CYP1A2 (Cytochrome P450) in Sus scrofa

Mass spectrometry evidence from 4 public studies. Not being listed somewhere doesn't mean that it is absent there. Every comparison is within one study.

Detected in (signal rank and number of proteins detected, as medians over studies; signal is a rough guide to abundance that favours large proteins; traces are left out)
- liver: rank 330 of 1900 (1 study)

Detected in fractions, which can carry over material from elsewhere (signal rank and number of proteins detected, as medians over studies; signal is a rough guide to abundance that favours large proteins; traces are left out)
- liver, microsomes: rank 160 of 1800 (1 study)
- liver, microsomes: rank 290 of 1600 (1 study)

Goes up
- postnatal day 28 vs adult, in liver microsomes of Göttingen minipigs: 1.6-fold (n=4)

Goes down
- postnatal day 1 vs adult, in liver microsomes of Göttingen minipigs: 1.8-fold (n=4)
- gestational day 108 vs adult, in liver microsomes of Göttingen minipigs: 1.8-fold (n=4)